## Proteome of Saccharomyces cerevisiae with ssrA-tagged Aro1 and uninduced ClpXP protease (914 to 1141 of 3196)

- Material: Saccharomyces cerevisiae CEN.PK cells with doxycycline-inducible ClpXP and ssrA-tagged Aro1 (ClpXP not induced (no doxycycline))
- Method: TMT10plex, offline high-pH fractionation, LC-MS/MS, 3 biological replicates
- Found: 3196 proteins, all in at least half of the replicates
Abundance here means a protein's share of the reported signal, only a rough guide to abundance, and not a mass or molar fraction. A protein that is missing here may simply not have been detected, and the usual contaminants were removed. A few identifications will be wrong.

{"rank": 914, "symbol": "MRD1", "abundance (%)": 0.025, "seen_in": "3/3"}
{"rank": 915, "symbol": "DST1", "abundance (%)": 0.025, "seen_in": "3/3"}
{"rank": 916, "symbol": "RBG1", "abundance (%)": 0.025, "seen_in": "3/3"}
{"rank": 917, "symbol": "EMC1", "abundance (%)": 0.025, "seen_in": "3/3"}
{"rank": 918, "symbol": "SEC31", "abundance (%)": 0.025, "seen_in": "3/3"}
{"rank": 919, "symbol": "CCT8", "abundance (%)": 0.025, "seen_in": "3/3"}
{"rank": 920, "symbol": "CBF1", "abundance (%)": 0.025, "seen_in": "3/3"}
{"rank": 921, "symbol": "NQM1", "abundance (%)": 0.025, "seen_in": "3/3"}
{"rank": 922, "symbol": "NAT2", "abundance (%)": 0.025, "seen_in": "3/3"}
{"rank": 923, "symbol": "AIM21", "abundance (%)": 0.025, "seen_in": "3/3"}
{"rank": 924, "symbol": "EHT1", "abundance (%)": 0.025, "seen_in": "3/3"}
{"rank": 925, "symbol": "NOC3", "abundance (%)": 0.025, "seen_in": "3/3"}
{"rank": 926, "symbol": "YNL115C", "abundance (%)": 0.025, "seen_in": "3/3"}
{"rank": 927, "symbol": "TY2B-LR1", "abundance (%)": 0.025, "seen_in": "3/3"}
{"rank": 928, "symbol": "BMH2", "abundance (%)": 0.025, "seen_in": "3/3"}
{"rank": 929, "symbol": "GCD2", "abundance (%)": 0.025, "seen_in": "3/3"}
{"rank": 930, "symbol": "FRS1", "abundance (%)": 0.025, "seen_in": "3/3"}
{"rank": 931, "symbol": "RSP5", "abundance (%)": 0.025, "seen_in": "3/3"}
{"rank": 932, "symbol": "LYP1", "abundance (%)": 0.024, "seen_in": "3/3"}
{"rank": 933, "symbol": "MVD1", "abundance (%)": 0.024, "seen_in": "3/3"}
{"rank": 934, "symbol": "GUK1", "abundance (%)": 0.024, "seen_in": "3/3"}
{"rank": 935, "symbol": "TSC13", "abundance (%)": 0.024, "seen_in": "3/3"}
{"rank": 936, "symbol": "UGA1", "abundance (%)": 0.024, "seen_in": "3/3"}
{"rank": 937, "symbol": "YMR099C", "abundance (%)": 0.024, "seen_in": "3/3"}
{"rank": 938, "symbol": "TMA108", "abundance (%)": 0.024, "seen_in": "3/3"}
{"rank": 939, "symbol": "ARB1", "abundance (%)": 0.024, "seen_in": "3/3"}
{"rank": 940, "symbol": "TMA64", "abundance (%)": 0.024, "seen_in": "3/3"}
{"rank": 941, "symbol": "INP53", "abundance (%)": 0.024, "seen_in": "3/3"}
{"rank": 942, "symbol": "SVF1", "abundance (%)": 0.024, "seen_in": "3/3"}
{"rank": 943, "symbol": "ATM1", "abundance (%)": 0.024, "seen_in": "3/3"}
{"rank": 944, "symbol": "SRO9", "abundance (%)": 0.024, "seen_in": "3/3"}
{"rank": 945, "symbol": "YET1", "abundance (%)": 0.024, "seen_in": "3/3"}
{"rank": 946, "symbol": "PDC2", "abundance (%)": 0.024, "seen_in": "3/3"}
{"rank": 947, "symbol": "SIN3", "abundance (%)": 0.024, "seen_in": "3/3"}
{"rank": 948, "symbol": "NGL2", "abundance (%)": 0.024, "seen_in": "3/3"}
{"rank": 949, "symbol": "NFS1", "abundance (%)": 0.024, "seen_in": "3/3"}
{"rank": 950, "symbol": "EMI2", "abundance (%)": 0.024, "seen_in": "3/3"}
{"rank": 951, "symbol": "YCR090C", "abundance (%)": 0.024, "seen_in": "3/3"}
{"rank": 952, "symbol": "IMD4", "abundance (%)": 0.024, "seen_in": "3/3"}
{"rank": 953, "symbol": "RSM18", "abundance (%)": 0.024, "seen_in": "3/3"}
{"rank": 954, "symbol": "DPH5", "abundance (%)": 0.024, "seen_in": "3/3"}
{"rank": 955, "symbol": "PNO1", "abundance (%)": 0.024, "seen_in": "3/3"}
{"rank": 956, "symbol": "ADE1", "abundance (%)": 0.024, "seen_in": "3/3"}
{"rank": 957, "symbol": "NCA2", "abundance (%)": 0.024, "seen_in": "3/3"}
{"rank": 958, "symbol": "SAM3", "abundance (%)": 0.024, "seen_in": "3/3"}
{"rank": 959, "symbol": "SLX9", "abundance (%)": 0.024, "seen_in": "3/3"}
{"rank": 960, "symbol": "MRI1", "abundance (%)": 0.024, "seen_in": "3/3"}
{"rank": 961, "symbol": "RNQ1", "abundance (%)": 0.024, "seen_in": "3/3"}
{"rank": 962, "symbol": "TCB2", "abundance (%)": 0.024, "seen_in": "3/3"}
{"rank": 963, "symbol": "SCJ1", "abundance (%)": 0.024, "seen_in": "3/3"}
{"rank": 964, "symbol": "GEA2", "abundance (%)": 0.024, "seen_in": "3/3"}
{"rank": 965, "symbol": "UTR2", "abundance (%)": 0.024, "seen_in": "3/3"}
{"rank": 966, "symbol": "ACT1", "abundance (%)": 0.024, "seen_in": "3/3"}
{"rank": 967, "symbol": "DUT1", "abundance (%)": 0.023, "seen_in": "3/3"}
{"rank": 968, "symbol": "CDC3", "abundance (%)": 0.023, "seen_in": "3/3"}
{"rank": 969, "symbol": "TRS33", "abundance (%)": 0.023, "seen_in": "3/3"}
{"rank": 970, "symbol": "PDR16", "abundance (%)": 0.023, "seen_in": "3/3"}
{"rank": 971, "symbol": "MRPL16", "abundance (%)": 0.023, "seen_in": "3/3"}
{"rank": 972, "symbol": "CPA1", "abundance (%)": 0.023, "seen_in": "3/3"}
{"rank": 973, "symbol": "MGM101", "abundance (%)": 0.023, "seen_in": "3/3"}
{"rank": 974, "symbol": "HXT2", "abundance (%)": 0.023, "seen_in": "3/3"}
{"rank": 975, "symbol": "YRA2", "abundance (%)": 0.023, "seen_in": "3/3"}
{"rank": 976, "symbol": "RDH54", "abundance (%)": 0.023, "seen_in": "3/3"}
{"rank": 977, "symbol": "NTE1", "abundance (%)": 0.023, "seen_in": "3/3"}
{"rank": 978, "symbol": "TFC4", "abundance (%)": 0.023, "seen_in": "3/3"}
{"rank": 979, "symbol": "LHS1", "abundance (%)": 0.023, "seen_in": "3/3"}
{"rank": 980, "symbol": "FMP42", "abundance (%)": 0.023, "seen_in": "3/3"}
{"rank": 981, "symbol": "UTP7", "abundance (%)": 0.023, "seen_in": "3/3"}
{"rank": 982, "symbol": "CFT1", "abundance (%)": 0.023, "seen_in": "3/3"}
{"rank": 983, "symbol": "CRN1", "abundance (%)": 0.023, "seen_in": "3/3"}
{"rank": 984, "symbol": "APE2", "abundance (%)": 0.023, "seen_in": "3/3"}
{"rank": 985, "symbol": "ADE6", "abundance (%)": 0.023, "seen_in": "3/3"}
{"rank": 986, "symbol": "TIM50", "abundance (%)": 0.023, "seen_in": "3/3"}
{"rank": 987, "symbol": "CEX1", "abundance (%)": 0.023, "seen_in": "3/3"}
{"rank": 988, "symbol": "NTH1", "abundance (%)": 0.023, "seen_in": "3/3"}
{"rank": 989, "symbol": "YOR1", "abundance (%)": 0.023, "seen_in": "3/3"}
{"rank": 990, "symbol": "MAK10", "abundance (%)": 0.023, "seen_in": "3/3"}
{"rank": 991, "symbol": "OMS1", "abundance (%)": 0.023, "seen_in": "3/3"}
{"rank": 992, "symbol": "UBR1", "abundance (%)": 0.023, "seen_in": "3/3"}
{"rank": 993, "symbol": "CDS1", "abundance (%)": 0.023, "seen_in": "3/3"}
{"rank": 994, "symbol": "YIL108W", "abundance (%)": 0.023, "seen_in": "3/3"}
{"rank": 995, "symbol": "YGR026W", "abundance (%)": 0.023, "seen_in": "3/3"}
{"rank": 996, "symbol": "RPL40A", "abundance (%)": 0.023, "seen_in": "3/3"}
{"rank": 997, "symbol": "YJU3", "abundance (%)": 0.023, "seen_in": "3/3"}
{"rank": 998, "symbol": "YMC2", "abundance (%)": 0.023, "seen_in": "3/3"}
{"rank": 999, "symbol": "SKI8", "abundance (%)": 0.023, "seen_in": "3/3"}
{"rank": 1000, "symbol": "FES1", "abundance (%)": 0.023, "seen_in": "3/3"}
{"rank": 1001, "symbol": "EFM1", "abundance (%)": 0.022, "seen_in": "3/3"}
{"rank": 1002, "symbol": "RTT107", "abundance (%)": 0.022, "seen_in": "3/3"}
{"rank": 1003, "symbol": "BUD22", "abundance (%)": 0.022, "seen_in": "3/3"}
{"rank": 1004, "symbol": "PBP1", "abundance (%)": 0.022, "seen_in": "3/3"}
{"rank": 1005, "symbol": "OXA1", "abundance (%)": 0.022, "seen_in": "3/3"}
{"rank": 1006, "symbol": "GND2", "abundance (%)": 0.022, "seen_in": "3/3"}
{"rank": 1007, "symbol": "SHS1", "abundance (%)": 0.022, "seen_in": "3/3"}
{"rank": 1008, "symbol": "SOD2", "abundance (%)": 0.022, "seen_in": "3/3"}
{"rank": 1009, "symbol": "DCS1", "abundance (%)": 0.022, "seen_in": "3/3"}
{"rank": 1010, "symbol": "ACO2", "abundance (%)": 0.022, "seen_in": "3/3"}
{"rank": 1011, "symbol": "DOM34", "abundance (%)": 0.022, "seen_in": "3/3"}
{"rank": 1012, "symbol": "RPL4B", "abundance (%)": 0.022, "seen_in": "3/3"}
{"rank": 1013, "symbol": "SEC1", "abundance (%)": 0.022, "seen_in": "3/3"}
{"rank": 1014, "symbol": "ELO2", "abundance (%)": 0.022, "seen_in": "3/3"}
{"rank": 1015, "symbol": "GCN3", "abundance (%)": 0.022, "seen_in": "3/3"}
{"rank": 1016, "symbol": "RSC58", "abundance (%)": 0.022, "seen_in": "3/3"}
{"rank": 1017, "symbol": "TSL1", "abundance (%)": 0.022, "seen_in": "3/3"}
{"rank": 1018, "symbol": "CUS1", "abundance (%)": 0.022, "seen_in": "3/3"}
{"rank": 1019, "symbol": "ECM32", "abundance (%)": 0.022, "seen_in": "3/3"}
{"rank": 1020, "symbol": "SEC16", "abundance (%)": 0.022, "seen_in": "3/3"}
{"rank": 1021, "symbol": "FUN30", "abundance (%)": 0.022, "seen_in": "3/3"}
{"rank": 1022, "symbol": "REP1", "abundance (%)": 0.022, "seen_in": "3/3"}
{"rank": 1023, "symbol": "UTP11", "abundance (%)": 0.022, "seen_in": "3/3"}
{"rank": 1024, "symbol": "MRPL22", "abundance (%)": 0.022, "seen_in": "3/3"}
{"rank": 1025, "symbol": "ERP1", "abundance (%)": 0.022, "seen_in": "3/3"}
{"rank": 1026, "symbol": "ARP4", "abundance (%)": 0.022, "seen_in": "3/3"}
{"rank": 1027, "symbol": "YNR021W", "abundance (%)": 0.022, "seen_in": "3/3"}
{"rank": 1028, "symbol": "RRP17", "abundance (%)": 0.022, "seen_in": "3/3"}
{"rank": 1029, "symbol": "LAP3", "abundance (%)": 0.022, "seen_in": "3/3"}
{"rank": 1030, "symbol": "RRP15", "abundance (%)": 0.022, "seen_in": "3/3"}
{"rank": 1031, "symbol": "YPT31", "abundance (%)": 0.022, "seen_in": "3/3"}
{"rank": 1032, "symbol": "SEC5", "abundance (%)": 0.022, "seen_in": "3/3"}
{"rank": 1033, "symbol": "YMC1", "abundance (%)": 0.022, "seen_in": "3/3"}
{"rank": 1034, "symbol": "CSN12", "abundance (%)": 0.022, "seen_in": "3/3"}
{"rank": 1035, "symbol": "SPA2", "abundance (%)": 0.022, "seen_in": "3/3"}
{"rank": 1036, "symbol": "VAN1", "abundance (%)": 0.022, "seen_in": "3/3"}
{"rank": 1037, "symbol": "ERG28", "abundance (%)": 0.022, "seen_in": "3/3"}
{"rank": 1038, "symbol": "RCF2", "abundance (%)": 0.022, "seen_in": "3/3"}
{"rank": 1039, "symbol": "PEX3", "abundance (%)": 0.022, "seen_in": "3/3"}
{"rank": 1040, "symbol": "MDH1", "abundance (%)": 0.022, "seen_in": "3/3"}
{"rank": 1041, "symbol": "NMD5", "abundance (%)": 0.022, "seen_in": "3/3"}
{"rank": 1042, "symbol": "SPC2", "abundance (%)": 0.022, "seen_in": "3/3"}
{"rank": 1043, "symbol": "AAP1", "abundance (%)": 0.021, "seen_in": "3/3"}
{"rank": 1044, "symbol": "NUP57", "abundance (%)": 0.021, "seen_in": "3/3"}
{"rank": 1045, "symbol": "NOP53", "abundance (%)": 0.021, "seen_in": "3/3"}
{"rank": 1046, "symbol": "HPA3", "abundance (%)": 0.021, "seen_in": "3/3"}
{"rank": 1047, "symbol": "CST26", "abundance (%)": 0.021, "seen_in": "3/3"}
{"rank": 1048, "symbol": "NCR1", "abundance (%)": 0.021, "seen_in": "3/3"}
{"rank": 1049, "symbol": "VMA5", "abundance (%)": 0.021, "seen_in": "3/3"}
{"rank": 1050, "symbol": "GEA1", "abundance (%)": 0.021, "seen_in": "3/3"}
{"rank": 1051, "symbol": "TOP1", "abundance (%)": 0.021, "seen_in": "3/3"}
{"rank": 1052, "symbol": "YDL086W", "abundance (%)": 0.021, "seen_in": "3/3"}
{"rank": 1053, "symbol": "PAM18", "abundance (%)": 0.021, "seen_in": "3/3"}
{"rank": 1054, "symbol": "RAT1", "abundance (%)": 0.021, "seen_in": "3/3"}
{"rank": 1055, "symbol": "BNA3", "abundance (%)": 0.021, "seen_in": "3/3"}
{"rank": 1056, "symbol": "RTG2", "abundance (%)": 0.021, "seen_in": "3/3"}
{"rank": 1057, "symbol": "BRR2", "abundance (%)": 0.021, "seen_in": "3/3"}
{"rank": 1058, "symbol": "XKS1", "abundance (%)": 0.021, "seen_in": "3/3"}
{"rank": 1059, "symbol": "PEX11", "abundance (%)": 0.021, "seen_in": "3/3"}
{"rank": 1060, "symbol": "MRPL33", "abundance (%)": 0.021, "seen_in": "3/3"}
{"rank": 1061, "symbol": "MRP17", "abundance (%)": 0.021, "seen_in": "3/3"}
{"rank": 1062, "symbol": "VPS13", "abundance (%)": 0.021, "seen_in": "3/3"}
{"rank": 1063, "symbol": "MCM2", "abundance (%)": 0.021, "seen_in": "3/3"}
{"rank": 1064, "symbol": "AIM41", "abundance (%)": 0.021, "seen_in": "3/3"}
{"rank": 1065, "symbol": "YKL100C", "abundance (%)": 0.021, "seen_in": "3/3"}
{"rank": 1066, "symbol": "CSR1", "abundance (%)": 0.021, "seen_in": "3/3"}
{"rank": 1067, "symbol": "PUT2", "abundance (%)": 0.021, "seen_in": "3/3"}
{"rank": 1068, "symbol": "ARX1", "abundance (%)": 0.021, "seen_in": "3/3"}
{"rank": 1069, "symbol": "NAM7", "abundance (%)": 0.021, "seen_in": "3/3"}
{"rank": 1070, "symbol": "SRO7", "abundance (%)": 0.021, "seen_in": "3/3"}
{"rank": 1071, "symbol": "IMG1", "abundance (%)": 0.021, "seen_in": "3/3"}
{"rank": 1072, "symbol": "RIC1", "abundance (%)": 0.021, "seen_in": "3/3"}
{"rank": 1073, "symbol": "NVJ2", "abundance (%)": 0.021, "seen_in": "3/3"}
{"rank": 1074, "symbol": "MDL2", "abundance (%)": 0.021, "seen_in": "3/3"}
{"rank": 1075, "symbol": "TRM8", "abundance (%)": 0.021, "seen_in": "3/3"}
{"rank": 1076, "symbol": "YJL049W", "abundance (%)": 0.021, "seen_in": "3/3"}
{"rank": 1077, "symbol": "BUD2", "abundance (%)": 0.021, "seen_in": "3/3"}
{"rank": 1078, "symbol": "RAD27", "abundance (%)": 0.02, "seen_in": "3/3"}
{"rank": 1079, "symbol": "ASN2", "abundance (%)": 0.02, "seen_in": "3/3"}
{"rank": 1080, "symbol": "GDE1", "abundance (%)": 0.02, "seen_in": "3/3"}
{"rank": 1081, "symbol": "MRPS17", "abundance (%)": 0.02, "seen_in": "3/3"}
{"rank": 1082, "symbol": "PEP3", "abundance (%)": 0.02, "seen_in": "3/3"}
{"rank": 1083, "symbol": "YLR108C", "abundance (%)": 0.02, "seen_in": "3/3"}
{"rank": 1084, "symbol": "SPC3", "abundance (%)": 0.02, "seen_in": "3/3"}
{"rank": 1085, "symbol": "NDI1", "abundance (%)": 0.02, "seen_in": "3/3"}
{"rank": 1086, "symbol": "SGV1", "abundance (%)": 0.02, "seen_in": "3/3"}
{"rank": 1087, "symbol": "SST2", "abundance (%)": 0.02, "seen_in": "3/3"}
{"rank": 1088, "symbol": "MTC1", "abundance (%)": 0.02, "seen_in": "3/3"}
{"rank": 1089, "symbol": "TRM2", "abundance (%)": 0.02, "seen_in": "3/3"}
{"rank": 1090, "symbol": "PUP2", "abundance (%)": 0.02, "seen_in": "3/3"}
{"rank": 1091, "symbol": "SCW4", "abundance (%)": 0.02, "seen_in": "3/3"}
{"rank": 1092, "symbol": "SPE3", "abundance (%)": 0.02, "seen_in": "3/3"}
{"rank": 1093, "symbol": "SMC4", "abundance (%)": 0.02, "seen_in": "3/3"}
{"rank": 1094, "symbol": "VAC8", "abundance (%)": 0.02, "seen_in": "3/3"}
{"rank": 1095, "symbol": "REH1", "abundance (%)": 0.02, "seen_in": "3/3"}
{"rank": 1096, "symbol": "BRX1", "abundance (%)": 0.02, "seen_in": "3/3"}
{"rank": 1097, "symbol": "MCX1", "abundance (%)": 0.02, "seen_in": "3/3"}
{"rank": 1098, "symbol": "VBA1", "abundance (%)": 0.02, "seen_in": "3/3"}
{"rank": 1099, "symbol": "PHO88", "abundance (%)": 0.02, "seen_in": "3/3"}
{"rank": 1100, "symbol": "VPS54", "abundance (%)": 0.02, "seen_in": "3/3"}
{"rank": 1101, "symbol": "PTA1", "abundance (%)": 0.02, "seen_in": "3/3"}
{"rank": 1102, "symbol": "TSA1", "abundance (%)": 0.02, "seen_in": "3/3"}
{"rank": 1103, "symbol": "CDC50", "abundance (%)": 0.02, "seen_in": "3/3"}
{"rank": 1104, "symbol": "AIM18", "abundance (%)": 0.02, "seen_in": "2/3"}
{"rank": 1105, "symbol": "DLD1", "abundance (%)": 0.02, "seen_in": "3/3"}
{"rank": 1106, "symbol": "SDH2", "abundance (%)": 0.02, "seen_in": "3/3"}
{"rank": 1107, "symbol": "PCS60", "abundance (%)": 0.02, "seen_in": "3/3"}
{"rank": 1108, "symbol": "RPT5", "abundance (%)": 0.02, "seen_in": "3/3"}
{"rank": 1109, "symbol": "QRI1", "abundance (%)": 0.02, "seen_in": "3/3"}
{"rank": 1110, "symbol": "VPS27", "abundance (%)": 0.02, "seen_in": "3/3"}
{"rank": 1111, "symbol": "MRPL25", "abundance (%)": 0.02, "seen_in": "3/3"}
{"rank": 1112, "symbol": "HXT1", "abundance (%)": 0.02, "seen_in": "3/3"}
{"rank": 1113, "symbol": "RTS1", "abundance (%)": 0.02, "seen_in": "3/3"}
{"rank": 1114, "symbol": "RPL24A", "abundance (%)": 0.02, "seen_in": "3/3"}
{"rank": 1115, "symbol": "CSE1", "abundance (%)": 0.02, "seen_in": "3/3"}
{"rank": 1116, "symbol": "NEO1", "abundance (%)": 0.02, "seen_in": "3/3"}
{"rank": 1117, "symbol": "UBP3", "abundance (%)": 0.02, "seen_in": "3/3"}
{"rank": 1118, "symbol": "TFA2", "abundance (%)": 0.02, "seen_in": "3/3"}
{"rank": 1119, "symbol": "RRS1", "abundance (%)": 0.02, "seen_in": "3/3"}
{"rank": 1120, "symbol": "DID2", "abundance (%)": 0.02, "seen_in": "3/3"}
{"rank": 1121, "symbol": "RIA1", "abundance (%)": 0.02, "seen_in": "3/3"}
{"rank": 1122, "symbol": "DUN1", "abundance (%)": 0.02, "seen_in": "3/3"}
{"rank": 1123, "symbol": "TCD1", "abundance (%)": 0.02, "seen_in": "3/3"}
{"rank": 1124, "symbol": "MCY1", "abundance (%)": 0.02, "seen_in": "3/3"}
{"rank": 1125, "symbol": "EDC3", "abundance (%)": 0.02, "seen_in": "3/3"}
{"rank": 1126, "symbol": "NMT1", "abundance (%)": 0.02, "seen_in": "3/3"}
{"rank": 1127, "symbol": "ESF1", "abundance (%)": 0.02, "seen_in": "3/3"}
{"rank": 1128, "symbol": "YEH1", "abundance (%)": 0.019, "seen_in": "3/3"}
{"rank": 1129, "symbol": "MRP21", "abundance (%)": 0.019, "seen_in": "3/3"}
{"rank": 1130, "symbol": "ADE16", "abundance (%)": 0.019, "seen_in": "3/3"}
{"rank": 1131, "symbol": "RMD9", "abundance (%)": 0.019, "seen_in": "3/3"}
{"rank": 1132, "symbol": "PXR1", "abundance (%)": 0.019, "seen_in": "3/3"}
{"rank": 1133, "symbol": "APL6", "abundance (%)": 0.019, "seen_in": "3/3"}
{"rank": 1134, "symbol": "RNR4", "abundance (%)": 0.019, "seen_in": "3/3"}
{"rank": 1135, "symbol": "YNL320W", "abundance (%)": 0.019, "seen_in": "3/3"}
{"rank": 1136, "symbol": "MGM1", "abundance (%)": 0.019, "seen_in": "3/3"}
{"rank": 1137, "symbol": "UBX4", "abundance (%)": 0.019, "seen_in": "3/3"}
{"rank": 1138, "symbol": "TAO3", "abundance (%)": 0.019, "seen_in": "3/3"}
{"rank": 1139, "symbol": "PUF3", "abundance (%)": 0.019, "seen_in": "3/3"}
{"rank": 1140, "symbol": "PHO86", "abundance (%)": 0.019, "seen_in": "3/3"}
{"rank": 1141, "symbol": "SDT1", "abundance (%)": 0.019, "seen_in": "3/3"}